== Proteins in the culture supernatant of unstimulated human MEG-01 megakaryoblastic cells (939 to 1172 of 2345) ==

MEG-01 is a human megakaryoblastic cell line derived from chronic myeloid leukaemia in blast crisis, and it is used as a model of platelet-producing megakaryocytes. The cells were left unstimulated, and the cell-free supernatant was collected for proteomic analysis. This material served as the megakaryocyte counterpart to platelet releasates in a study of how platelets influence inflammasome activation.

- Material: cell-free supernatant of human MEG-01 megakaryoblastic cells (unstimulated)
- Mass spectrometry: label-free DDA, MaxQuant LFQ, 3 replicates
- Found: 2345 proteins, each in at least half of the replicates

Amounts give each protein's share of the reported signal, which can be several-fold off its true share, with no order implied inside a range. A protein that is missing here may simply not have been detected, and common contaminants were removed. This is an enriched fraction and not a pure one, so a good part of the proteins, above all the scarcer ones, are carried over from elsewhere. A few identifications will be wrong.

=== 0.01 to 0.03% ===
- ABHD14B – Putative protein-lysine deacylase ABHD14B — usual location: cytoplasm and nucleus
- ACIN1 – Apoptotic chromatin condensation inducer in the nucleus — usual location: nucleus and nucleoplasm
- ACTR1A – Alpha-centractin — usual location: cytoplasm and cytoskeleton
- ADPRS – ADP-ribosylhydrolase ARH3 — usual location: nucleus and cytoplasm
- AIMP1 – Aminoacyl tRNA synthase complex-interacting multifunctional protein 1 — usual location: nucleus and cytoplasm
- AIP – AH receptor-interacting protein — usual location: cytoplasm
- ANXA7 – Annexin A7
- AP1M1 – AP-1 complex subunit mu-1 — usual location: Golgi and cytoplasmic vesicle
- ARHGEF2 – Rho guanine nucleotide exchange factor 2 — usual location: cytoplasm and cytoskeleton
- ATXN10 – Ataxin-10 — usual location: cytoplasm and perinuclear region
- AZGP1 – Zinc-alpha-2-glycoprotein — usual location: secreted
- CBX5 – Chromobox protein homolog 5 — usual location: nucleus and chromosome
- CCDC25 – Coiled-coil domain-containing protein 25 — usual location: cell membrane and endomembrane system
- CDC5L – Cell division cycle 5-like protein — usual location: nucleus and cytoplasm
- CDK2 – Cyclin-dependent kinase 2 — usual location: cytoplasm and cytoskeleton
- CDK4 – Cyclin-dependent kinase 4 — usual location: cytoplasm and nucleus
- CDV3 – Protein CDV3 homolog — usual location: cytoplasm
- CHMP4B – Charged multivesicular body protein 4b — usual location: cytoplasm and cytosol
- CLEC11A – C-type lectin domain family 11 member A — usual location: cytoplasm and secreted
- CLINT1 – Clathrin interactor 1 — usual location: cytoplasm and perinuclear region
- CLNS1A – Methylosome subunit pICln — usual location: cytoplasm and cytosol
- CLTB – Clathrin light chain B — usual location: cytoplasmic vesicle membrane and membrane
- CMAS – N-acylneuraminate cytidylyltransferase — usual location: nucleus
- CMIP – C-Maf-inducing protein — usual location: nucleus and cytoplasm
- COPS4 – COP9 signalosome complex subunit 4 — usual location: cytoplasm and nucleus
- COPS5 – COP9 signalosome complex subunit 5 — usual location: cytoplasm and cytosol
- COX6B1 – Cytochrome c oxidase subunit 6B1 — usual location: mitochondrion
- CSNK2B – Casein kinase II subunit beta — usual location: nucleus
- CTSD – Cathepsin D — usual location: lysosome and melanosome
- CTSH – Pro-cathepsin H — usual location: lysosome
- CTSL – Procathepsin L — usual location: lysosome and apical cell membrane
- CUL2 – Cullin-2 — usual location: nucleus
- CYCS – Cytochrome c — usual location: mitochondrion
- CYFIP1 – Cytoplasmic FMR1-interacting protein 1 — usual location: cytoplasm and perinuclear region
- DBNL – Drebrin-like protein — usual location: cytoplasm and cytoskeleton
- DDX19A – ATP-dependent RNA helicase DDX19A — usual location: cytoplasm and nucleus
- DDX23 – Probable ATP-dependent RNA helicase DDX23 — usual location: nucleus and chromosome
- DDX42 – ATP-dependent RNA helicase DDX42 — usual location: cytoplasm and nucleus
- DEK – Protein DEK — usual location: nucleus
- DENR – Density-regulated protein — usual location: cytoplasm
- DFFA – DNA fragmentation factor subunit alpha — usual location: cytoplasm
- DKC1 – H/ACA ribonucleoprotein complex subunit DKC1 — usual location: nucleus and nucleolus
- DNAJC9 – DnaJ homolog subfamily C member 9 — usual location: nucleus and cytoplasm
- DNPEP – Aspartyl aminopeptidase — usual location: cytoplasm
- DYNC1LI1 – Cytoplasmic dynein 1 light intermediate chain 1 — usual location: cytoplasm and chromosome
- DYNLL1 – Dynein light chain 1, cytoplasmic — usual location: cytoplasm and cytoskeleton
- ECHS1 – Enoyl-CoA hydratase, mitochondrial — usual location: mitochondrion
- EFHD2 – EF-hand domain-containing protein D2 — usual location: membrane raft
- EIF2A – Eukaryotic translation initiation factor 2A
- ELAC2 – Zinc phosphodiesterase ELAC protein 2 — usual location: mitochondrion and nucleus
- ENSA – Alpha-endosulfine — usual location: cytoplasm
- ERAP1 – Endoplasmic reticulum aminopeptidase 1 — usual location: endoplasmic reticulum
- ESYT1 – Extended synaptotagmin-1 — usual location: endoplasmic reticulum and cell membrane
- EWSR1 – RNA-binding protein EWS — usual location: nucleus and cytoplasm
- F1MVK1
- FARSA – Phenylalanine--tRNA ligase alpha subunit — usual location: cytoplasm
- FBL – rRNA 2'-O-methyltransferase fibrillarin — usual location: nucleus and nucleolus
- FHOD1 – FH1/FH2 domain-containing protein 1 — usual location: cytoplasm and cytoskeleton
- GGCT – Gamma-glutamylcyclotransferase
- GNB2 – Guanine nucleotide-binding protein G(I)/G(S)/G(T) subunit beta-2 — usual location: cytoplasm and perinuclear region
- GTF2I – General transcription factor II-I — usual location: cytoplasm and nucleus
- H2AZ2/H2AZ1 – Histone H2A.V — usual location: nucleus and chromosome
- H2BC21/H2BC3/H2BC17/… – Histone H2B type 2-E — usual location: nucleus and chromosome
- HBS1L – HBS1-like protein — usual location: cytoplasm
- HGS – Hepatocyte growth factor-regulated tyrosine kinase substrate — usual location: cytoplasm and early endosome membrane
- HMGB3 – High mobility group protein B3 — usual location: nucleus and chromosome
- HMGCS1 – Hydroxymethylglutaryl-CoA synthase, cytoplasmic — usual location: cytoplasm
- HMGN5 – High mobility group nucleosome-binding domain-containing protein 5 — usual location: nucleus
- HUWE1 – E3 ubiquitin-protein ligase HUWE1 — usual location: cytoplasm and nucleus
- IMPA1 – Inositol monophosphatase 1 — usual location: cytoplasm
- IPO9 – Importin-9 — usual location: cytoplasm and nucleus
- IST1 – IST1 homolog — usual location: cytoplasmic vesicle and cytoplasm
- KEAP1 – Kelch-like ECH-associated protein 1 — usual location: cytoplasm and nucleus
- LRBA – Lipopolysaccharide-responsive and beige-like anchor protein — usual location: cell membrane and endoplasmic reticulum
- LSM8 – U6 snRNA-associated Sm-like protein LSm8 — usual location: nucleus
- LUC7L3 – Luc7-like protein 3 — usual location: nucleus
- LYAR – Cell growth-regulating nucleolar protein — usual location: nucleus and nucleolus
- LYPLA2 – Acyl-protein thioesterase 2 — usual location: cytoplasm
- MAPK14 – Mitogen-activated protein kinase 14 — usual location: cytoplasm and nucleus
- METAP1 – Methionine aminopeptidase 1 — usual location: cytoplasm
- NAA10 – N-alpha-acetyltransferase 10 — usual location: cytoplasm and nucleus
- NANS – N-acetylneuraminate-9-phosphate synthase
- NCKAP1L – Nck-associated protein 1-like — usual location: cell membrane and cytoplasm
- NQO2 – Ribosyldihydronicotinamide dehydrogenase [quinone] — usual location: cytoplasm
- NSUN2 – RNA cytosine C(5)-methyltransferase NSUN2 — usual location: nucleus and nucleolus
- NUCB2 – Nucleobindin-2 — usual location: Golgi and membrane
- NUP50 – Nuclear pore complex protein Nup50 — usual location: nucleus and nuclear pore complex
- PABPN1 – Polyadenylate-binding protein 2 — usual location: nucleus and cytoplasm
- PACSIN2 – Protein kinase C and casein kinase substrate in neurons protein 2 — usual location: cytoplasm and cytoskeleton
- PAPOLA – Poly(A) polymerase alpha — usual location: cytoplasm and nucleus
- PARVB – Beta-parvin — usual location: cell junction and focal adhesion
- PBDC1 – Protein PBDC1
- PDXK – Pyridoxal kinase — usual location: cytoplasm and cytosol
- PFDN2 – Prefoldin subunit 2 — usual location: nucleus and cytoplasm
- PGP – Glycerol-3-phosphate phosphatase
- PHF5A – PHD finger-like domain-containing protein 5A — usual location: nucleus
- PHPT1 – 14 kDa phosphohistidine phosphatase — usual location: cytoplasm
- PLAA – Phospholipase A-2-activating protein — usual location: nucleus and cytoplasm
- PLIN3 – Perilipin-3 — usual location: lipid droplet and endosome membrane
- PML – Protein PML — usual location: nucleus and nucleoplasm
- POLR2H – DNA-directed RNA polymerases I, II, and III subunit RPABC3 — usual location: nucleus and nucleolus
- PPM1G – Protein phosphatase 1G — usual location: cytoplasm and membrane
- PPP3CA – Protein phosphatase 3 catalytic subunit alpha — usual location: cytoplasm and cell membrane
- PRKCB – Protein kinase C beta type — usual location: cytoplasm and nucleus
- PROS1 – Vitamin K-dependent protein S — usual location: secreted
- PRPS1 – Ribose-phosphate pyrophosphokinase 1
- PTPA – Serine/threonine-protein phosphatase 2A activator — usual location: cytoplasm and nucleus
- PTPN11 – Tyrosine-protein phosphatase non-receptor type 11 — usual location: cytoplasm and nucleus
- PTPN7 – Tyrosine-protein phosphatase non-receptor type 7 — usual location: cytoplasm and cytoskeleton
- RAB2A – Ras-related protein Rab-2A — usual location: endoplasmic reticulum and melanosome
- RABGGTA – Geranylgeranyl transferase type-2 subunit alpha
- RAP1GDS1 – Rap1 GTPase-GDP dissociation stimulator 1 — usual location: cytoplasm and cytosol
- RBM12 – RNA-binding protein 12 — usual location: nucleus
- RBM25 – RNA-binding protein 25 — usual location: nucleus and cytoplasm
- RCN1 – Reticulocalbin-1 — usual location: endoplasmic reticulum
- REXO2 – Oligoribonuclease, mitochondrial — usual location: mitochondrion and cytoplasm
- RNMT – mRNA cap guanine-N(7) methyltransferase — usual location: nucleus
- RPL36A/RPL36AL – Large ribosomal subunit protein eL42 — usual location: cytoplasm
- RPS27L – Ribosomal protein eS27-like
- SEPTIN9 – Septin-9 — usual location: cytoplasm and cytoskeleton
- SF3A2 – Splicing factor 3A subunit 2 — usual location: nucleus
- SF3B6 – Splicing factor 3B subunit 6 — usual location: nucleus
- SMAP2 – Stromal membrane-associated protein 2 — usual location: cytoplasm
- SMARCC1 – SWI/SNF complex subunit SMARCC1 — usual location: nucleus and cytoplasm
- SMS – Spermine synthase
- SMU1 – WD40 repeat-containing protein SMU1 — usual location: cytoplasm and nucleus
- SNRPC – U1 small nuclear ribonucleoprotein C — usual location: nucleus
- SNU13 – NHP2-like protein 1 — usual location: nucleus and nucleolus
- SNX3 – Sorting nexin-3 — usual location: early endosome and cytoplasmic vesicle
- SRP68 – Signal recognition particle subunit SRP68 — usual location: cytoplasm and nucleus
- SRSF9 – Serine/arginine-rich splicing factor 9 — usual location: nucleus
- STX7 – Syntaxin-7 — usual location: early endosome membrane
- SUMO1 – Small ubiquitin-related modifier 1 — usual location: nucleus and cytoplasm
- TNPO3 – Transportin-3 — usual location: nucleus and cytoplasm
- TRIM25 – E3 ubiquitin/ISG15 ligase TRIM25 — usual location: cytoplasm and stress granule
- TRMT112 – Multifunctional methyltransferase subunit TRM112-like protein — usual location: nucleus and nucleoplasm
- UBAP2L – Ubiquitin-associated protein 2-like — usual location: nucleus and chromosome
- UBE2K – Ubiquitin-conjugating enzyme E2 K — usual location: cytoplasm
- UBR4 – E3 ubiquitin-protein ligase UBR4 — usual location: cytoplasm and cytoskeleton
- UBXN1 – UBX domain-containing protein 1 — usual location: cytoplasm
- USO1 – General vesicular transport factor p115 — usual location: cytoplasm and cytosol
- USP10 – Ubiquitin carboxyl-terminal hydrolase 10 — usual location: cytoplasm and nucleus
- USP15 – Ubiquitin carboxyl-terminal hydrolase 15 — usual location: cytoplasm and nucleus
- VTA1 – Vacuolar protein sorting-associated protein VTA1 homolog — usual location: cytoplasm and endosome membrane
- WRNIP1 – ATPase WRNIP1 — usual location: nucleus and cytoplasm
- XPNPEP1 – Xaa-Pro aminopeptidase 1 — usual location: cytoplasm and cytosol
- XRN2 – 5'-3' exoribonuclease 2 — usual location: nucleus and nucleolus
- YTHDF2 – YTH domain-containing family protein 2 — usual location: cytoplasm and cytosol
- ZRANB2 – Zinc finger Ran-binding domain-containing protein 2 — usual location: nucleus

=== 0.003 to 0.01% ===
- ACY1 – Aminoacylase-1 — usual location: cytoplasm
- AKR1B1 – Aldo-keto reductase family 1 member B1 — usual location: cytoplasm
- AKR1C3 – Aldo-keto reductase family 1 member C3 — usual location: cytoplasm
- ALDH16A1 – Aldehyde dehydrogenase family 16 member A1
- APRT – Adenine phosphoribosyltransferase — usual location: cytoplasm
- ARG1 – Arginase-1 — usual location: cytoplasm and cytoplasmic granule
- CASP3 – Caspase-3 — usual location: cytoplasm
- CCAR1 – Cell division cycle and apoptosis regulator protein 1 — usual location: cytoplasm and perinuclear region
- CCDC6 – Coiled-coil domain-containing protein 6 — usual location: cytoplasm and cytoskeleton
- CLIP2 – CAP-Gly domain-containing linker protein 2 — usual location: cytoplasm and cytoskeleton
- COL11A1 – Collagen alpha-1(XI) chain — usual location: secreted and extracellular space
- CRABP1 – Cellular retinoic acid-binding protein 1 — usual location: cytoplasm
- CSNK2A2 – Casein kinase II subunit alpha' — usual location: nucleus and cytoplasm
- CUL3 – Cullin-3 — usual location: nucleus and Golgi
- CUTA – Protein CutA
- DAZAP1 – DAZ-associated protein 1 — usual location: cytoplasm and nucleus
- DDAH1 – N(G),N(G)-dimethylarginine dimethylaminohydrolase 1
- DNAJA2 – DnaJ homolog subfamily A member 2 — usual location: membrane
- DNAJB11 – DnaJ homolog subfamily B member 11 — usual location: endoplasmic reticulum
- DRAP1 – Dr1-associated corepressor — usual location: nucleus
- EEA1 – Early endosome antigen 1 — usual location: cytoplasm and early endosome membrane
- EEF1E1 – Eukaryotic translation elongation factor 1 epsilon-1 — usual location: cytoplasm and cytosol
- EIF4G2 – Eukaryotic translation initiation factor 4 gamma 2
- FAF1 – FAS-associated factor 1 — usual location: nucleus
- FAM98B – Protein FAM98B — usual location: nucleus and cytoplasm
- FHL3 – Four and a half LIM domains protein 3 — usual location: nucleus and cytoplasm
- FXR1 – RNA-binding protein FXR1 — usual location: cytoplasm and cytoplasmic ribonucleoprotein granule
- GBP4 – Guanylate-binding protein 4 — usual location: Golgi and cytoplasm
- GPS1 – COP9 signalosome complex subunit 1 — usual location: cytoplasm and nucleus
- HAT1 – Histone acetyltransferase type B catalytic subunit — usual location: nucleus and mitochondrion
- HK2 – Hexokinase-2 — usual location: mitochondrion and cytoplasm
- IGF2 – Insulin-like growth factor 2 — usual location: secreted
- IGFBP4 – Insulin-like growth factor-binding protein 4 — usual location: secreted
- LSM4 – U6 snRNA-associated Sm-like protein LSm4 — usual location: nucleus
- LYPLA1 – Acyl-protein thioesterase 1 — usual location: cytoplasm and cell membrane
- MACF1 – Microtubule-actin cross-linking factor 1, isoforms 1/2/3/4/5 — usual location: cytoplasm and cytoskeleton
- MAD2L1 – Mitotic spindle assembly checkpoint protein MAD2A — usual location: nucleus and chromosome
- MAN1A1 – Mannosyl-oligosaccharide 1,2-alpha-mannosidase IA — usual location: Golgi
- MANF – Mesencephalic astrocyte-derived neurotrophic factor — usual location: secreted and endoplasmic reticulum
- MESD – LRP chaperone MESD — usual location: endoplasmic reticulum
- MRTO4 – mRNA turnover protein 4 homolog — usual location: nucleus and nucleolus
- MTREX – Exosome RNA helicase MTR4 — usual location: nucleus and nucleoplasm
- NAE1 – NEDD8-activating enzyme E1 regulatory subunit — usual location: cell membrane
- NIT2 – Omega-amidase NIT2 — usual location: cytoplasm
- NUP93 – Nuclear pore complex protein Nup93 — usual location: nucleus and nuclear pore complex
- PCNP – PEST proteolytic signal-containing nuclear protein — usual location: nucleus
- PDCD10 – Programmed cell death protein 10 — usual location: cytoplasm and Golgi
- PDLIM5 – PDZ and LIM domain protein 5 — usual location: postsynaptic density and presynapse
- PELO – Protein pelota homolog — usual location: cytoplasm
- PIN1 – Peptidyl-prolyl cis-trans isomerase NIMA-interacting 1 — usual location: nucleus and cytoplasm
- PKLR – Pyruvate kinase PKLR
- PPA2 – Inorganic pyrophosphatase 2, mitochondrial — usual location: mitochondrion
- PPP1R12A – Protein phosphatase 1 regulatory subunit 12A — usual location: cytoplasm and cytoskeleton
- PPP1R14B – Protein phosphatase 1 regulatory subunit 14B — usual location: cytoplasm
- PRKACA – cAMP-dependent protein kinase catalytic subunit alpha — usual location: cytoplasm and cell membrane
- PRPS2 – Ribose-phosphate pyrophosphokinase 2
- PRPSAP2 – Phosphoribosyl pyrophosphate synthase-associated protein 2
- PRRC2C – Protein PRRC2C — usual location: cytoplasm and stress granule
- PTMS – Parathymosin
- RAB21 – Ras-related protein Rab-21 — usual location: endoplasmic reticulum and Golgi
- RAB8A – Ras-related protein Rab-8A — usual location: cell membrane and Golgi
- RBM14 – RNA-binding protein 14 — usual location: nucleus and nucleolus
- RNF114 – E3 ubiquitin-protein ligase RNF114 — usual location: cytoplasm and nucleus
- RPIA – Ribose-5-phosphate isomerase
- RPL38 – Large ribosomal subunit protein eL38 — usual location: cytoplasm
- RPN1 – Dolichyl-diphosphooligosaccharide--protein glycosyltransferase subunit 1 — usual location: endoplasmic reticulum and melanosome
- RRM1 – Ribonucleoside-diphosphate reductase large subunit — usual location: cytoplasm
- RTN4 – Reticulon-4 — usual location: endoplasmic reticulum and cell membrane
- SART1 – U4/U6.U5 tri-snRNP-associated protein 1 — usual location: nucleus
- SEC22B – Vesicle-trafficking protein SEC22b — usual location: endoplasmic reticulum and Golgi
- SEC23B – Protein transport protein Sec23B — usual location: cytoplasmic vesicle and copii-coated vesicle membrane
- SETD3 – Actin-histidine N-methyltransferase — usual location: cytoplasm and nucleus
- SMARCA4 – SWI/SNF-related matrix-associated actin-dependent regulator of chromatin subfamily A member 4 — usual location: nucleus
- SMC1A – Structural maintenance of chromosomes protein 1A — usual location: nucleus and chromosome
- SPTAN1 – Spectrin alpha chain, non-erythrocytic 1 — usual location: cytoplasm and cytoskeleton
- SRRM2 – Serine/arginine repetitive matrix protein 2 — usual location: nucleus
- THOC3 – THO complex subunit 3 — usual location: nucleus
- TPMT – Thiopurine S-methyltransferase — usual location: cytoplasm
- TRMT6 – tRNA (adenine(58)-N(1))-methyltransferase non-catalytic subunit TRM6 — usual location: nucleus
- TSNAX – Translin-associated protein X — usual location: cytoplasm and perinuclear region
- UBA3 – NEDD8-activating enzyme E1 catalytic subunit
- UBE2E1 – Ubiquitin-conjugating enzyme E2 E1 — usual location: nucleus
- UMPS – Uridine 5'-monophosphate synthase
- WDR5 – WD repeat-containing protein 5 — usual location: nucleus
- ZPR1 – Zinc finger protein ZPR1 — usual location: nucleus and nucleolus